Title: Uncharacterized protein (DHRS7), Gallus gallus [E1BV75]

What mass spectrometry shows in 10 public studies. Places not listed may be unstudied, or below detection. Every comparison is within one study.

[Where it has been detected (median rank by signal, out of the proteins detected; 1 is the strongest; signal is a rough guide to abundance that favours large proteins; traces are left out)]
* liver	no. 98 of 3300 (2 studies, 25 to 170)
* DT40 cells	no. 860 of 5100 (2 studies, 790 to 940)
* chondrogenic micromass culture	no. 1200 of 5900 (1 study)
* midbrain	no. 1900 of 5800 (1 study)
* bursa of Fabricius (Gallus gallus with Reticuloendotheliosis virus)	no. 1900 of 5600 (1 study)
* embryonic fibroblasts	no. 1400 of 2300 (1 study)
* brain	no. 3900 of 6300 (1 study)

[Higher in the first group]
* day 15 vs day 1 of chondrogenic culture [chondrogenic micromass cultures from chicken embryonic limb bud chondroprogenitor cells]: 3.4x (n=3)

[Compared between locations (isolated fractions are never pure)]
* migrasomes (collagen) vs cell body [Gallus gallus embryo cells]: 2.9x higher (n=3)